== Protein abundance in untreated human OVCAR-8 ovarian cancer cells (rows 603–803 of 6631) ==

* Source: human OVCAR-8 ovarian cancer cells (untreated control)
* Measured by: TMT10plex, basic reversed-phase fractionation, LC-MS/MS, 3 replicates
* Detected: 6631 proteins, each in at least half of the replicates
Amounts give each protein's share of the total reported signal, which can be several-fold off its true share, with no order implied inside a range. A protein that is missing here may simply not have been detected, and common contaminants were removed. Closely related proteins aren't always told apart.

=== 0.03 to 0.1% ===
{"gene": "ACACB/ACACA", "protein id": "O00763"}
{"gene": "ACADVL", "protein id": "P49748"}
{"gene": "ACO2", "protein id": "Q99798"}
{"gene": "AHCTF1", "protein id": "Q8WYP5"}
{"gene": "AHSA1", "protein id": "O95433"}
{"gene": "ANP32A/ANP32CP/ANP32D", "protein id": "P39687"}
{"gene": "ANPEP", "protein id": "P15144"}
{"gene": "ANXA8", "protein id": "P13928"}
{"gene": "AP2A1", "protein id": "O95782"}
{"gene": "ARF3/ARF1", "protein id": "P61204"}
{"gene": "ASAP1", "protein id": "Q9ULH1"}
{"gene": "ATAD3B", "protein id": "Q5T9A4"}
{"gene": "ATP5PD", "protein id": "O75947"}
{"gene": "BAG2", "protein id": "O95816"}
{"gene": "BAG6", "protein id": "P46379"}
{"gene": "BCAT1", "protein id": "P54687"}
{"gene": "BIRC6", "protein id": "Q9NR09"}
{"gene": "BLMH", "protein id": "Q13867"}
{"gene": "BRIX1", "protein id": "Q8TDN6"}
{"gene": "BSG", "protein id": "P35613"}
{"gene": "BTF3L4", "protein id": "Q96K17"}
{"gene": "BTK/EPHA8/EPHA2/…", "protein id": "Q06187"}
{"gene": "CAP2", "protein id": "P40123"}
{"gene": "CAPG", "protein id": "P40121"}
{"gene": "CAPN1/CAPN9", "protein id": "P07384"}
{"gene": "CD44", "protein id": "P16070"}
{"gene": "CEBPZ", "protein id": "Q03701"}
{"gene": "CHD8", "protein id": "Q9HCK8"}
{"gene": "CNN2", "protein id": "Q99439"}
{"gene": "CNP", "protein id": "P09543"}
{"gene": "COPS5", "protein id": "Q92905"}
{"gene": "CTPS1", "protein id": "P17812"}
{"gene": "CYB5R3", "protein id": "P00387"}
{"gene": "DAAM2/MAP4K4", "protein id": "Q86T65"}
{"gene": "DBI", "protein id": "P07108"}
{"gene": "DNAJC13", "protein id": "O75165"}
{"gene": "DNM1L", "protein id": "O00429"}
{"gene": "DOCK8/DOCK7", "protein id": "Q8NF50"}
{"gene": "DYNC1LI2", "protein id": "O43237"}
{"gene": "ECI1", "protein id": "P42126"}
{"gene": "EGFR", "protein id": "P00533"}
{"gene": "EIF2S1", "protein id": "P05198"}
{"gene": "EIF3K", "protein id": "Q9UBQ5"}
{"gene": "EIF4A3", "protein id": "P38919"}
{"gene": "ELOB", "protein id": "Q15370"}
{"gene": "ELP1", "protein id": "O95163"}
{"gene": "ENO2", "protein id": "P09104"}
{"gene": "EPB41L3", "protein id": "Q9Y2J2"}
{"gene": "ERBIN", "protein id": "Q96RT1"}
{"gene": "FKBP3", "protein id": "Q00688"}
{"gene": "FTSJ3", "protein id": "Q8IY81"}
{"gene": "FUBP3", "protein id": "Q96I24"}
{"gene": "FUS", "protein id": "P35637"}
{"gene": "GFPT1", "protein id": "Q06210"}
{"gene": "GLOD4", "protein id": "Q9HC38"}
{"gene": "GNB4", "protein id": "Q9HAV0"}
{"gene": "GOLGA3", "protein id": "Q08378"}
{"gene": "GRPEL1", "protein id": "Q9HAV7"}
{"gene": "GRSF1", "protein id": "Q12849"}
{"gene": "GSPT1", "protein id": "P15170"}
{"gene": "GTF2IRD2/GTF2I/GTF2IRD2B", "protein id": "Q86UP8"}
{"gene": "HADHB", "protein id": "P55084"}
{"gene": "HCFC1", "protein id": "P51610"}
{"gene": "HPRT1", "protein id": "P00492"}
{"gene": "IPO4", "protein id": "Q8TEX9"}
{"gene": "ITGA6", "protein id": "P23229"}
{"gene": "KIFBP", "protein id": "Q96EK5"}
{"gene": "LASP1", "protein id": "Q14847"}
{"gene": "LIMCH1", "protein id": "Q9UPQ0"}
{"gene": "LRRC59", "protein id": "Q96AG4"}
{"gene": "LRRFIP1", "protein id": "Q32MZ4"}
{"gene": "LTA4H", "protein id": "P09960"}
{"gene": "LYAR", "protein id": "Q9NX58"}
{"gene": "LYPLA1", "protein id": "O75608"}
{"gene": "MDC1", "protein id": "Q14676"}
{"gene": "METAP2", "protein id": "P50579"}
{"gene": "METTL3", "protein id": "Q86U44"}
{"gene": "MSH6", "protein id": "P52701"}
{"gene": "MYL6", "protein id": "P60660"}
{"gene": "MYO1B", "protein id": "O43795"}
{"gene": "NACA/NACA4P", "protein id": "E9PAV3"}
{"gene": "NAT10", "protein id": "Q9H0A0"}
{"gene": "NFKB2", "protein id": "Q00653"}
{"gene": "NIFK", "protein id": "Q9BYG3"}
{"gene": "NOMO1", "protein id": "Q15155"}
{"gene": "NOP58", "protein id": "Q9Y2X3"}
{"gene": "NUDCD1", "protein id": "Q96RS6"}
{"gene": "NUP133", "protein id": "Q8WUM0"}
{"gene": "NUP155", "protein id": "O75694"}
{"gene": "NUP210", "protein id": "Q8TEM1"}
{"gene": "OGDH", "protein id": "Q02218"}
{"gene": "PAPSS1", "protein id": "O43252"}
{"gene": "PGLS", "protein id": "O95336"}
{"gene": "PICALM", "protein id": "Q13492"}
{"gene": "PKN2", "protein id": "Q16513"}
{"gene": "PLXNB2", "protein id": "O15031"}
{"gene": "PNP", "protein id": "P00491"}
{"gene": "PNPT1", "protein id": "Q8TCS8"}
{"gene": "PPP1CC", "protein id": "P36873"}
{"gene": "PRDX6", "protein id": "P30041"}
{"gene": "PRPF40A", "protein id": "O75400"}
{"gene": "PSIP1", "protein id": "O75475"}
{"gene": "PSMA6", "protein id": "P60900"}
{"gene": "PSMB5", "protein id": "P28074"}
{"gene": "PSMC2", "protein id": "P35998"}
{"gene": "PSMC6", "protein id": "P62333"}
{"gene": "PSPC1", "protein id": "Q8WXF1"}
{"gene": "PTK2", "protein id": "Q05397"}
{"gene": "QARS1", "protein id": "P47897"}
{"gene": "RBBP7", "protein id": "Q16576"}
{"gene": "RCC1", "protein id": "P18754"}
{"gene": "RCC2", "protein id": "Q9P258"}
{"gene": "RECQL", "protein id": "P46063"}
{"gene": "RFTN2/RFTN1", "protein id": "Q52LD8"}
{"gene": "RNF20", "protein id": "Q5VTR2"}
{"gene": "RNH1", "protein id": "P13489"}
{"gene": "RPL13", "protein id": "P26373"}
{"gene": "RPL32", "protein id": "P62910"}
{"gene": "RPLP2", "protein id": "P05387"}
{"gene": "RPS10/RPS10P5", "protein id": "P46783"}
{"gene": "RPS15", "protein id": "P62841"}
{"gene": "SEC24C", "protein id": "P53992"}
{"gene": "SEC31A", "protein id": "O94979"}
{"gene": "SEPTIN14/SEPTIN7", "protein id": "Q6ZU15"}
{"gene": "SETD3", "protein id": "Q86TU7"}
{"gene": "SF3A3", "protein id": "Q12874"}
{"gene": "SHCBP1", "protein id": "Q8NEM2"}
{"gene": "SHROOM4/HNRNPDL", "protein id": "Q9ULL8"}
{"gene": "SKIC3", "protein id": "Q6PGP7"}
{"gene": "SMARCC1", "protein id": "Q92922"}
{"gene": "SMCHD1", "protein id": "A6NHR9"}
{"gene": "SSBP1", "protein id": "Q04837"}
{"gene": "SUPT6H", "protein id": "Q7KZ85"}
{"gene": "SWAP70", "protein id": "Q9UH65"}
{"gene": "TIMM50", "protein id": "Q3ZCQ8"}
{"gene": "TJP1", "protein id": "Q07157"}
{"gene": "TP53BP1", "protein id": "Q12888"}
{"gene": "TPM3", "protein id": "P06753"}
{"gene": "TPP2", "protein id": "P29144"}
{"gene": "TRA2B", "protein id": "P62995"}
{"gene": "UBAP2", "protein id": "Q5T6F2"}
{"gene": "UBQLN1", "protein id": "Q9UMX0"}
{"gene": "UNC45A", "protein id": "Q9H3U1"}
{"gene": "USP10", "protein id": "Q14694"}
{"gene": "UTP20", "protein id": "O75691"}
{"gene": "VAPB", "protein id": "O95292"}
{"gene": "VPS35", "protein id": "Q96QK1"}
{"gene": "YWHAH", "protein id": "Q04917"}
{"gene": "ZC3HAV1", "protein id": "Q7Z2W4"}
{"gene": "ZNF638", "protein id": "Q14966"}

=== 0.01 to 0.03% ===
{"gene": "AFG2A", "accession": "Q8NB90"}
{"gene": "AGL", "accession": "P35573"}
{"gene": "AGPS", "accession": "O00116"}
{"gene": "ALYREF", "accession": "Q86V81"}
{"gene": "AP3B2/AP3B1", "accession": "Q13367"}
{"gene": "ARFGEF1", "accession": "Q9Y6D6"}
{"gene": "ATAD2", "accession": "Q6PL18"}
{"gene": "BZW2", "accession": "Q9Y6E2"}
{"gene": "DYNC1I2", "accession": "Q13409"}
{"gene": "DYNC1LI1", "accession": "Q9Y6G9"}
{"gene": "EDC4", "accession": "Q6P2E9"}
{"gene": "EIF3E", "accession": "P60228"}
{"gene": "EIF3I", "accession": "Q13347"}
{"gene": "EIF5A/EIF5AL1", "accession": "P63241"}
{"gene": "GAPVD1", "accession": "Q14C86"}
{"gene": "GNB1/GNB3", "accession": "P62873"}
{"gene": "GPRC5A", "accession": "Q8NFJ5"}
{"gene": "GSS", "accession": "P48637"}
{"gene": "HMMR", "accession": "O75330"}
{"gene": "HNRNPH1", "accession": "P31943"}
{"gene": "HSPA13", "accession": "P48723"}
{"gene": "KIF15", "accession": "Q9NS87"}
{"gene": "LAP3", "accession": "P28838"}
{"gene": "MAP2K2", "accession": "P36507"}
{"gene": "MIF", "accession": "P14174"}
{"gene": "NANS", "accession": "Q9NR45"}
{"gene": "NARS1", "accession": "O43776"}
{"gene": "PACSIN1/PACSIN2", "accession": "Q9BY11"}
{"gene": "PDIA6", "accession": "Q15084"}
{"gene": "PRIM1", "accession": "P49642"}
{"gene": "PRPF6", "accession": "O94906"}
{"gene": "PSMA7/PSMA8", "accession": "O14818"}
{"gene": "RAB11B", "accession": "Q15907"}
{"gene": "RAB11FIP1", "accession": "Q6WKZ4"}
{"gene": "RAD21L1/RAD21", "accession": "Q9H4I0"}
{"gene": "RBBP6", "accession": "Q7Z6E9"}
{"gene": "RPL27A", "accession": "P46776"}
{"gene": "SEC23A", "accession": "Q15436"}
{"gene": "SF1", "accession": "Q15637"}
{"gene": "SNX1", "accession": "Q13596"}
{"gene": "STAU1", "accession": "O95793"}
{"gene": "SYAP1", "accession": "Q96A49"}
{"gene": "TAF15", "accession": "Q92804"}
{"gene": "TOMM22", "accession": "Q9NS69"}
{"gene": "TOP2B", "accession": "Q02880"}
{"gene": "TPT1P8/TPT1", "accession": "Q9HAU6"}
{"gene": "U2SURP", "accession": "O15042"}
{"gene": "UBE2L5/UBE2L3", "accession": "A0A1B0GUS4"}
{"gene": "XPO5", "accession": "Q9HAV4"}
{"gene": "YWHAQ", "accession": "P27348"}
{"gene": "ZNF185", "accession": "O15231"}